== Slc22a5 (Organic cation/carnitine transporter 2) in Mus musculus ==

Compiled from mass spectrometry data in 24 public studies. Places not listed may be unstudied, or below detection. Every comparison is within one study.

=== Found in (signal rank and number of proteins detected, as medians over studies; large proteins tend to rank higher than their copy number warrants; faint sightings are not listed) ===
  kidney tubules | rank 2000 of 6100 (2 studies, 1900 to 2200)
  kidney | rank 2300 of 5900 (13 studies, middle half 2000 to 2800)
  glomerulus | rank 4000 of 6100 (3 studies, 2300 to 5400)
  liver | rank 4400 of 6500 (3 studies, 3200 to 4400)
  kidney glomerulus | rank 5200 of 8800 (1 study)
  intestine | rank 5600 of 8000 (1 study)

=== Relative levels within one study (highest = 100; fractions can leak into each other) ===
  kidney 100, liver 29, brain 11
  kidney 100, liver 10, brain 7
  kidney 100, small intestine 26, brain 20

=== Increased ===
  single pre-implantation mouse embryos | CPT1 inhibitor vs none, both under mTOR inhibitor for 5 days | 1.7-fold (n=4)
  kidney of C57BL/6J mice | 4 weeks vs 1 week of age | 5.9-fold (n=10)

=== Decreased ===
  single pre-implantation mouse embryos | FOXO inhibitor vs none, both under mTOR inhibitor for 5 days | 1.7-fold (n=4)
  kidney of adult male C57BL/6 mice | sepsis-associated acute kidney injury vs sepsis without kidney injury, both 24 h after LPS | 1.6-fold (n=6)
  kidney of mice with hepatocyte-specific Uox deletion and control mice | liver-specific Uox knockout vs control | 2.4-fold (n=6)
  livers of adult female mice after 24 h fasting | hepatocyte Tsc1 knockout vs wild type | 1.8-fold (n=4)
  livers of adult female mice after 24 h fasting | hepatocyte Tsc1 knockout with RagA GTP vs wild type | 5.5-fold (n=4)

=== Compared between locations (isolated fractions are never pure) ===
  Mus musculus | kidney vs brain | 9.4-fold higher (n=2)
  Mus musculus | kidney vs brain | 14-fold higher (n=2)

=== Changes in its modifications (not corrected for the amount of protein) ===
  S548 phosphorylation (Q9Z0E8): mouse 3T3-L1 adipocytes differentiated in culture | chronic insulin vs untreated, both insulin-stimulated | 1.6-fold lower (n=4)
  S548 phosphorylation (Q9Z0E8): mouse 3T3-L1 adipocytes differentiated in culture | TNF vs untreated, both insulin-stimulated | 2.1-fold lower (n=4)
  S548 phosphorylation (Q9Z0E8): liver of mice | long-acting glucagon analogue vs vehicle, chow diet | 2-fold lower (n=4)